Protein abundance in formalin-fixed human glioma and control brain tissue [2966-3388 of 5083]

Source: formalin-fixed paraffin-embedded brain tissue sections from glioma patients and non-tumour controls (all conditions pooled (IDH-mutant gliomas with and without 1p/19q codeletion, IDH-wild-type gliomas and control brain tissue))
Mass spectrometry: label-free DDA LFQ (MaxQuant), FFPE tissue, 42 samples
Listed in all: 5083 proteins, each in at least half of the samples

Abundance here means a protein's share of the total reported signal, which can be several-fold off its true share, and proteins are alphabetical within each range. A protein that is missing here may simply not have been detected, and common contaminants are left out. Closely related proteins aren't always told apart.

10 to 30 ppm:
AARS2 (Alanine--tRNA ligase, mitochondrial)
ABCF2 (ATP-binding cassette sub-family F member 2)
ABHD6 (Monoacylglycerol lipase ABHD6)
ACOT8 (Acyl-coenzyme A thioesterase 8)
ACSS2 (Acetyl-coenzyme A synthetase, cytoplasmic)
ACTL6A (Actin-like protein 6A)
ADCY8 (Adenylate cyclase type 8)
ADCYAP1R1 (Pituitary adenylate cyclase-activating polypeptide type I receptor)
ADGRL3 (Adhesion G protein-coupled receptor L3)
ADIRF (Adipogenesis regulatory factor)
AGPAT4 (1-acyl-sn-glycerol-3-phosphate acyltransferase delta)
AIF1 (Allograft inflammatory factor 1)
AIF1L (Allograft inflammatory factor 1-like)
AJM1 (Apical junction component 1 homolog)
AKR1D1 (Aldo-keto reductase family 1 member D1)
ALG2 (Alpha-1,3/1,6-mannosyltransferase ALG2)
ANKMY2 (Ankyrin repeat and MYND domain-containing protein 2)
ANP32E (Acidic leucine-rich nuclear phosphoprotein 32 family member E)
APBB1 (Amyloid beta precursor protein binding family B member 1)
APLP1 (Amyloid beta precursor like protein 1)
APOH (Beta-2-glycoprotein 1)
APOOL (MICOS complex subunit MIC27)
ARAF (Serine/threonine-protein kinase A-Raf)
ARFIP1 (Arfaptin-1)
ARGLU1 (Arginine and glutamate-rich protein 1)
ARHGAP17 (Rho GTPase-activating protein 17)
ARHGAP21 (Rho GTPase-activating protein 21)
ARHGAP26 (Rho GTPase-activating protein 26)
ARVCF (Splicing regulator ARVCF)
ASPSCR1 (Tether containing UBX domain for GLUT4)
ASTN1 (Astrotactin-1)
ATG4B (Cysteine protease ATG4B)
ATP6V1G1 (V-type proton ATPase subunit G 1)
BAG5 (BAG family molecular chaperone regulator 5)
BAX (Apoptosis regulator BAX)
BAZ1B (Tyrosine-protein kinase BAZ1B)
BCAT1 (Branched-chain-amino-acid aminotransferase, cytosolic)
BCKDK (Branched-chain alpha-ketoacid dehydrogenase kinase)
BCL2L2 (Bcl-2-like protein 2)
BRCC3 (Lys-63-specific deubiquitinase BRCC36)
BRI3BP (BRI3-binding protein)
BRSK2 (Serine/threonine-protein kinase BRSK2)
BTF3 (Transcription factor BTF3)
C11orf68 (UPF0696 protein C11orf68)
C2CD2L (Phospholipid transfer protein C2CD2L)
C4B (Complement C4-B)
C8orf82 (UPF0598 protein C8orf82)
CA14 (Carbonic anhydrase 14)
CALB1 (Calbindin)
CAMLG (Guided entry of tail-anchored proteins factor CAMLG)
CAND2 (Cullin-associated NEDD8-dissociated protein 2)
CARMIL1 (F-actin-uncapping protein LRRC16A)
CARMIL2 (Capping protein, Arp2/3 and myosin-I linker protein 2)
CBL (E3 ubiquitin-protein ligase CBL)
CBX5 (Chromobox protein homolog 5)
CCK (Cholecystokinin)
CDC42BPA (Serine/threonine-protein kinase MRCK alpha)
CDC73 (Parafibromin)
CDH10 (Cadherin-10)
CERS1 (Ceramide synthase 1)
CFAP20 (Cilia- and flagella-associated protein 20)
CHGA (Chromogranin-A)
CHMP5 (Charged multivesicular body protein 5)
CHTOP (Chromatin target of PRMT1 protein)
CLCN3 (H(+)/Cl(-) exchange transporter 3)
CLPP (ATP-dependent Clp protease proteolytic subunit, mitochondrial)
CMTM4 (CKLF-like MARVEL transmembrane domain-containing protein 4)
CNPY3 (Protein canopy homolog 3)
COMMD10 (COMM domain-containing protein 10)
COMMD2 (COMM domain-containing protein 2)
COQ5 (2-methoxy-6-polyprenyl-1,4-benzoquinol methylase, mitochondrial)
COX20 (Cytochrome c oxidase assembly protein COX20, mitochondrial)
CPM (Carboxypeptidase M)
CTBP2 (C-terminal-binding protein 2)
CTSA (Lysosomal protective protein)
CXADR (Coxsackievirus and adenovirus receptor)
CYLD (Ubiquitin carboxyl-terminal hydrolase CYLD)
CYP51A1 (Lanosterol 14-alpha demethylase)
DAD1 (Dolichyl-diphosphooligosaccharide--protein glycosyltransferase subunit DAD1)
DCAF7 (DDB1- and CUL4-associated factor 7)
DCTN5 (Dynactin subunit 5)
DDX18 (ATP-dependent RNA helicase DDX18)
DDX21 (Nucleolar RNA helicase 2)
DENND10/DENND10P1 (DENN domain-containing protein 10)
DERA (Deoxyribose-phosphate aldolase)
DGKZ (Diacylglycerol kinase zeta)
DHRS7B (Dehydrogenase/reductase SDR family member 7B)
DHX36 (ATP-dependent DNA/RNA helicase DHX36)
DIAPH1 (Protein diaphanous homolog 1)
DIRAS1 (GTP-binding protein Di-Ras1)
DLGAP1 (Disks large-associated protein 1)
DLGAP3 (Disks large-associated protein 3)
DLGAP4 (Disks large-associated protein 4)
DMAC2L (ATP synthase subunit s, mitochondrial)
DMXL1 (DmX-like protein 1)
DNAJB6 (DnaJ homolog subfamily B member 6)
DOCK10 (Dedicator of cytokinesis protein 10)
DOCK3 (Dedicator of cytokinesis protein 3)
DOCK9 (Dedicator of cytokinesis protein 9)
DPP9 (Dipeptidyl peptidase 9)
DRG1 (Developmentally-regulated GTP-binding protein 1)
DRG2 (Developmentally-regulated GTP-binding protein 2)
DSP (Desmoplakin)
ELAVL3 (ELAV-like protein 3)
ELP3 (Elongator complex protein 3)
EMC2 (ER membrane protein complex subunit 2)
EMILIN1 (EMILIN-1)
EML2 (Echinoderm microtubule-associated protein-like 2)
EPB41L5 (Band 4.1-like protein 5)
ERI3 (ERI1 exoribonuclease 3)
ERLIN1 (Erlin-1)
EXD2 (Exonuclease 3'-5' domain-containing protein 2)
F8A1 (40-kDa huntingtin-associated protein)
FAM107A (Actin-associated protein FAM107A)
FAM114A2 (Protein FAM114A2)
FAM171B (Protein FAM171B)
FAM98A (Protein FAM98A)
FBXL18 (F-box/LRR-repeat protein 18)
FIBP (Acidic fibroblast growth factor intracellular-binding protein)
FLAD1 (FAD synthase)
FRYL (Protein furry homolog-like)
FXR2 (RNA-binding protein FXR2)
GAB1 (GRB2-associated-binding protein 1)
GABRA1 (Gamma-aminobutyric acid receptor subunit alpha-1)
GALNT2 (Polypeptide N-acetylgalactosaminyltransferase 2)
GALT (Galactose-1-phosphate uridylyltransferase)
GAR1 (H/ACA ribonucleoprotein complex subunit 1)
GCLM (Glutamate--cysteine ligase regulatory subunit)
GET4 (Golgi to ER traffic protein 4 homolog)
GGPS1 (Geranylgeranyl pyrophosphate synthase)
GIGYF2 (GRB10-interacting GYF protein 2)
GIMAP4 (GTPase IMAP family member 4)
GIT2 (ARF GTPase-activating protein GIT2)
GK/GK3 (Glycerol kinase)
GLRX5 (Glutaredoxin-related protein 5, mitochondrial)
GNG4 (Guanine nucleotide-binding protein G(I)/G(S)/G(O) subunit gamma-4)
GRIA1 (Glutamate receptor 1)
GRM2 (Metabotropic glutamate receptor 2)
GUCY1A1 (Guanylate cyclase soluble subunit alpha-1)
GUCY1A2 (Guanylate cyclase soluble subunit alpha-2)
H2BC1 (Histone H2B type 1-A)
HARS2 (Histidine--tRNA ligase, mitochondrial)
HDDC2 (5'-deoxynucleotidase HDDC2)
HECTD1 (E3 ubiquitin-protein ligase HECTD1)
HECTD3 (E3 ubiquitin-protein ligase HECTD3)
HERC4 (Probable E3 ubiquitin-protein ligase HERC4)
HIKESHI (Protein Hikeshi)
HLA-DRA (HLA class II histocompatibility antigen, DR alpha chain)
HMGCL (Hydroxymethylglutaryl-CoA lyase, mitochondrial)
HS1BP3 (HCLS1-binding protein 3)
HSPBP1 (Hsp70-binding protein 1)
ICAM1 (Intercellular adhesion molecule 1)
IDI1 (Isopentenyl-diphosphate Delta-isomerase 1)
IFI16 (Gamma-interferon-inducible protein 16)
IFIT2 (Interferon-induced protein with tetratricopeptide repeats 2)
IGHG4 (Immunoglobulin heavy constant gamma 4)
IGKV2D-28/IGKV2-28/IGKV2D-40/… (Immunoglobulin kappa variable 2D-28)
IKBKG (NF-kappa-B essential modulator)
INPPL1 (Phosphatidylinositol 3,4,5-trisphosphate 5-phosphatase 2)
IPO11 (Importin-11)
IQGAP2 (Ras GTPase-activating-like protein IQGAP2)
IRS2 (Insulin receptor substrate 2)
ISYNA1 (Inositol-3-phosphate synthase 1)
ITFG1 (T-cell immunomodulatory protein)
ITGA2B (Integrin alpha-IIb)
ITGAM (Integrin alpha-M)
ITM2C (Integral membrane protein 2C)
JAK1 (Tyrosine-protein kinase JAK1)
KATNAL1 (Katanin p60 ATPase-containing subunit A-like 1)
KCNN3 (Small conductance calcium-activated potassium channel protein 3)
KDSR (3-ketodihydrosphingosine reductase)
KIDINS220 (Kinase D-interacting substrate of 220 kDa)
KIF5A (Kinesin heavy chain isoform 5A)
KIFAP3 (Kinesin-associated protein 3)
L3HYPDH (Trans-3-hydroxy-L-proline dehydratase)
LAMB1 (Laminin subunit beta-1)
LAMTOR2 (Ragulator complex protein LAMTOR2)
LAMTOR4 (Ragulator complex protein LAMTOR4)
LGI3 (Leucine-rich repeat LGI family member 3)
LIPE (Hormone-sensitive lipase)
LNPEP (Leucyl-cystinyl aminopeptidase)
LUC7L3 (Luc7-like protein 3)
LZTS3 (Leucine zipper putative tumor suppressor 3)
MAGI1 (Membrane-associated guanylate kinase, WW and PDZ domain-containing protein 1)
MAL2 (Protein MAL2)
MANF (Mesencephalic astrocyte-derived neurotrophic factor)
MAP3K5 (Mitogen-activated protein kinase kinase kinase 5)
MAP4K3 (Mitogen-activated protein kinase kinase kinase kinase 3)
MAPK14 (Mitogen-activated protein kinase 14)
MCRIP1 (Mapk-regulated corepressor-interacting protein 1)
MEAK7 (MTOR-associated protein MEAK7)
MECR (Enoyl-[acyl-carrier-protein] reductase, mitochondrial)
MIA3 (Transport and Golgi organization protein 1 homolog)
MIEN1 (Migration and invasion enhancer 1)
MINDY1 (Ubiquitin carboxyl-terminal hydrolase MINDY-1)
MMAB (Corrinoid adenosyltransferase MMAB)
MOBP (Myelin-associated oligodendrocyte basic protein)
MOCS2 (Molybdopterin synthase catalytic subunit)
MOV10 (Helicase MOV-10)
MRPL1 (Large ribosomal subunit protein uL1m)
MRPL4 (Large ribosomal subunit protein uL4m)
MRPS22 (Small ribosomal subunit protein mS22)
MRPS34 (Small ribosomal subunit protein mS34)
MRTFB (Myocardin-related transcription factor B)
MSI1 (RNA-binding protein Musashi homolog 1)
MTA1 (Metastasis-associated protein MTA1)
MTARC1 (Mitochondrial amidoxime-reducing component 1)
MTHFD1L (Monofunctional C1-tetrahydrofolate synthase, mitochondrial)
MTMR10 (Myotubularin-related protein 10)
MXRA7 (Matrix-remodeling-associated protein 7)
MYCBP2 (E3 ubiquitin-protein ligase MYCBP2)
MYH11 (Myosin-11)
MYL6B (Myosin light chain 6B)
MYOF (Myoferlin)
NARS2 (Asparaginyl-tRNA synthetase)
NAT10 (RNA cytidine acetyltransferase)
NCBP1 (Nuclear cap-binding protein subunit 1)
NDUFB7 (NADH dehydrogenase [ubiquinone] 1 beta subcomplex subunit 7)
NDUFV3 (NADH dehydrogenase [ubiquinone] flavoprotein 3, mitochondrial)
NECAB1 (N-terminal EF-hand calcium-binding protein 1)
NECAP2 (Adaptin ear-binding coat-associated protein 2)
NEK7 (Serine/threonine-protein kinase Nek7)
NFU1 (NFU1 iron-sulfur cluster scaffold homolog, mitochondrial)
NGEF (Ephexin-1)
NIPSNAP3B (Protein NipSnap homolog 3B)
NMRAL1 (NmrA-like family domain-containing protein 1)
NOL3 (Nucleolar protein 3)
NPTX2 (Neuronal pentraxin-2)
NRXN2 (Neurexin-2)
NUBP2 (Cytosolic Fe-S cluster assembly factor NUBP2)
NUDT16L1 (Tudor-interacting repair regulator protein)
NUP107 (Nuclear pore complex protein Nup107)
NUP85 (Nuclear pore complex protein Nup85)
NXF1 (Nuclear RNA export factor 1)
OGFRL1 (Opioid growth factor receptor-like protein 1)
OSBPL6 (Oxysterol-binding protein-related protein 6)
OXA1L (Mitochondrial inner membrane protein OXA1L)
P2RY12 (P2Y purinoceptor 12)
PACS2 (Phosphofurin acidic cluster sorting protein 2)
PCDH7 (Protocadherin-7)
PCDHGC3 (Protocadherin gamma-C3)
PCNA (Proliferating cell nuclear antigen)
PDE1B (Dual specificity calcium/calmodulin-dependent 3',5'-cyclic nucleotide phosphodiesterase 1B)
PDE4B (3',5'-cyclic-AMP phosphodiesterase 4B)
PDK2 ([Pyruvate dehydrogenase (acetyl-transferring)] kinase isozyme 2, mitochondrial)
PDXDC1 (Pyridoxal-dependent decarboxylase domain-containing protein 1)
PEX11B (Peroxisomal membrane protein 11B)
PEX14 (Peroxisomal membrane protein PEX14)
PEX19 (Peroxisomal biogenesis factor 19)
PFDN4 (Prefoldin subunit 4)
PHYHD1 (Phytanoyl-CoA dioxygenase domain-containing protein 1)
PIK3C3 (Phosphatidylinositol 3-kinase catalytic subunit type 3)
PITPNC1 (Cytoplasmic phosphatidylinositol transfer protein 1)
PKP4 (Plakophilin-4)
PLEKHA5 (Pleckstrin homology domain-containing family A member 5)
PLEKHA6 (Pleckstrin homology domain-containing family A member 6)
PLEKHO2 (Pleckstrin homology domain-containing family O member 2)
PLOD3 (Multifunctional procollagen lysine hydroxylase and glycosyltransferase LH3)
PLSCR4 (Phospholipid scramblase 4)
POLR2H (DNA-directed RNA polymerases I, II, and III subunit RPABC3)
PPCS (Phosphopantothenate--cysteine ligase)
PPID (Peptidyl-prolyl cis-trans isomerase D)
PPM1B (Protein phosphatase 1B)
PPM1E (Protein phosphatase 1E)
PPP1R12C (Protein phosphatase 1 regulatory subunit 12C)
PPP6R3 (Serine/threonine-protein phosphatase 6 regulatory subunit 3)
PRKAR1B (cAMP-dependent protein kinase type I-beta regulatory subunit)
PRODH (Proline dehydrogenase 1, mitochondrial)
PRPF3 (U4/U6 small nuclear ribonucleoprotein Prp3)
PRPF4 (U4/U6 small nuclear ribonucleoprotein Prp4)
PRUNE1 (Exopolyphosphatase PRUNE1)
PSD2 (PH and SEC7 domain-containing protein 2)
PSME3 (Proteasome activator complex subunit 3)
PTCD3 (Small ribosomal subunit protein mS39)
PTPMT1 (Phosphatidylglycerophosphatase and protein-tyrosine phosphatase 1)
PTPN1 (Tyrosine-protein phosphatase non-receptor type 1)
PUDP (Pseudouridine-5'-phosphatase)
PYCARD (Apoptosis-associated speck-like protein containing a CARD)
PYM1 (Partner of Y14 and mago)
RAB11FIP5 (Rab11 family-interacting protein 5)
RAB27B (Ras-related protein Rab-27B)
RAB2B (Ras-related protein Rab-2B)
RAD21 (Double-strand-break repair protein rad21 homolog)
RAE1 (mRNA export factor RAE1)
RAI14 (Ankycorbin)
RANBP6 (Ran-binding protein 6)
RAP1GAP2 (Rap1 GTPase-activating protein 2)
RASA4/RASA4B (Ras GTPase-activating protein 4)
RASGRF2 (Ras-specific guanine nucleotide-releasing factor 2)
RAVER1 (Ribonucleoprotein PTB-binding 1)
RDH13 (Retinol dehydrogenase 13)
REEP2 (Receptor expression-enhancing protein 2)
REPS1 (RalBP1-associated Eps domain-containing protein 1)
REPS2 (RalBP1-associated Eps domain-containing protein 2)
RER1 (Protein RER1)
RETSAT (All-trans-retinol 13,14-reductase)
RHOC (Rho-related GTP-binding protein RhoC)
RILPL1 (RILP-like protein 1)
RMDN1 (Regulator of microtubule dynamics protein 1)
RNASET2 (Ribonuclease T2)
RNF123 (E3 ubiquitin-protein ligase RNF123)
RNF40 (E3 ubiquitin-protein ligase BRE1B)
RPE (Ribulose-phosphate 3-epimerase)
RPL37A (Large ribosomal subunit protein eL43)
RPS29 (Small ribosomal subunit protein uS14)
RRAS (Ras-related protein R-Ras)
RRM1 (Ribonucleoside-diphosphate reductase large subunit)
RTL8C/RTL8B/RTL8A (Retrotransposon Gag-like protein 8C)
S100A10 (Protein S100-A10)
SACS (Sacsin)
SART1 (U4/U6.U5 tri-snRNP-associated protein 1)
SCRN2 (Secernin-2)
SCRN3 (Secernin-3)
SEC23IP (SEC23-interacting protein)
SEC61A1 (Protein transport protein Sec61 subunit alpha isoform 1)
SEH1L (Nucleoporin SEH1)
SELENOH (Selenoprotein H)
SEMA7A (Semaphorin-7A)
SETD7 (Histone-lysine N-methyltransferase SETD7)
SF3B4 (Splicing factor 3B subunit 4)
SH3PXD2A (SH3 and PX domain-containing protein 2A)
SHMT1 (Serine hydroxymethyltransferase, cytosolic)
SIRT3 (NAD-dependent protein deacetylase sirtuin-3, mitochondrial)
SIRT5 (NAD-dependent protein deacylase sirtuin-5, mitochondrial)
SLC12A4 (Solute carrier family 12 member 4)
SLC25A18 (Mitochondrial glutamate carrier 2)
SLC27A4 (Long-chain fatty acid transport protein 4)
SLC9A1 (Sodium/hydrogen exchanger 1)
SLC9A6 (Sodium/hydrogen exchanger 6)
SLTM (SAFB-like transcription modulator)
SMARCD1 (SWI/SNF-related matrix-associated actin-dependent regulator of chromatin subfamily D member 1)
SMCHD1 (Structural maintenance of chromosomes flexible hinge domain-containing protein 1)
SMG1 (Serine/threonine-protein kinase SMG1)
SNAPIN (SNARE-associated protein Snapin)
SNTB2 (Beta-2-syntrophin)
SNX30 (Sorting nexin-30)
SNX8 (Sorting nexin-8)
SON (Protein SON)
SORBS2 (Sorbin and SH3 domain-containing protein 2)
SORBS3 (Vinexin)
SPIRE1 (Protein spire homolog 1)
SPP1 (Osteopontin)
SPTLC1 (Serine palmitoyltransferase 1)
SQSTM1 (Sequestosome-1)
SRSF11 (Serine/arginine-rich splicing factor 11)
STAG2 (Cohesin subunit SA-2)
STK4 (Serine/threonine-protein kinase 4)
STX18 (Syntaxin-18)
STX6 (Syntaxin-6)
STX8 (Syntaxin-8)
SUMF2 (Inactive C-alpha-formylglycine-generating enzyme 2)
SUOX (Sulfite oxidase, mitochondrial)
SUPT5H (Transcription elongation factor SPT5)
SUPT6H (Transcription elongation factor SPT6)
SUPV3L1 (ATP-dependent RNA helicase SUPV3L1, mitochondrial)
SWAP70 (Switch-associated protein 70)
SYNJ2BP (Synaptojanin-2-binding protein)
SYNPR (Synaptoporin)
SYT11 (Synaptotagmin-11)
SYT12 (Synaptotagmin-12)
TACO1 (Translational activator of cytochrome c oxidase 1)
TANC1 (Protein TANC1)
TAOK2 (Serine/threonine-protein kinase TAO2)
TAP1 (Antigen peptide transporter 1)
TAP2 (Antigen peptide transporter 2)
TAPBP (Tapasin)
TARS2 (Threonine--tRNA ligase, mitochondrial)
TARS3 (Threonine--tRNA ligase 2, cytoplasmic)
TBCC (Tubulin-specific chaperone C)
TBL1XR1 (F-box-like/WD repeat-containing protein TBL1XR1)
TBRG4 (FAST kinase domain-containing protein 4)
TCEA1 (Transcription elongation factor A protein 1)
TCOF1 (Treacle protein)
TCP11L1 (T-complex protein 11-like protein 1)
TENM4 (Teneurin-4)
TEX10 (Testis-expressed protein 10)
THBS1 (Thrombospondin-1)
THEM6 (Protein THEM6)
THUMPD1 (THUMP domain-containing protein 1)
TIGAR (Fructose-2,6-bisphosphatase TIGAR)
TM9SF1 (Transmembrane 9 superfamily member 1)
TM9SF2 (Transmembrane 9 superfamily member 2)
TM9SF3 (Transmembrane 9 superfamily member 3)
TM9SF4 (Transmembrane 9 superfamily member 4)
TMCO1 (Calcium load-activated calcium channel)
TMEM109 (Voltage-gated monoatomic cation channel TMEM109)
TMEM14C (Transmembrane protein 14C)
TMEM245 (Transmembrane protein 245)
TMEM256 (Transmembrane protein 256)
TMEM263 (Transmembrane protein 263)
TOMM34 (Mitochondrial import receptor subunit TOM34)
TOR1AIP2 (Torsin-1A-interacting protein 2)
TRA2A (Transformer-2 protein homolog alpha)
TRIP12 (E3 ubiquitin-protein ligase TRIP12)
TRRAP (Transformation/transcription domain-associated protein)
TUBGCP2 (Gamma-tubulin complex component 2)
TXLNA (Alpha-taxilin)
TYMP (Thymidine phosphorylase)
UBE3A (Ubiquitin-protein ligase E3A)
UBE3C (Ubiquitin-protein ligase E3C)
UBL4A (Ubiquitin-like protein 4A)
UBQLN4 (Ubiquilin-4)
UBR1 (E3 ubiquitin-protein ligase UBR1)
UBXN4 (UBX domain-containing protein 4)
ULK3 (Serine/threonine-protein kinase ULK3)
UNK (RING finger protein unkempt homolog)
UROD (Uroporphyrinogen decarboxylase)
USP15 (Ubiquitin carboxyl-terminal hydrolase 15)
USP46 (Ubiquitin carboxyl-terminal hydrolase 46)
USP8 (Ubiquitin carboxyl-terminal hydrolase 8)
VAMP7 (Vesicle-associated membrane protein 7)
VPS28 (Vacuolar protein sorting-associated protein 28 homolog)
VTI1B (Vesicle transport through interaction with t-SNAREs homolog 1B)
WAS (Actin nucleation-promoting factor WAS)
WASH3P/WASH2P/WASHC1 (Putative WAS protein family homolog 3)
WBP11 (WW domain-binding protein 11)
WDR6 (tRNA (34-2'-O)-methyltransferase regulator WDR6)
WDR91 (WD repeat-containing protein 91)
YARS2 (Tyrosine--tRNA ligase, mitochondrial)
YTHDF2 (YTH domain-containing family protein 2)
ZER1 (Protein zer-1 homolog)
ZMPSTE24 (CAAX prenyl protease 1 homolog)
ZZEF1 (Zinc finger ZZ-type and EF-hand domain-containing protein 1)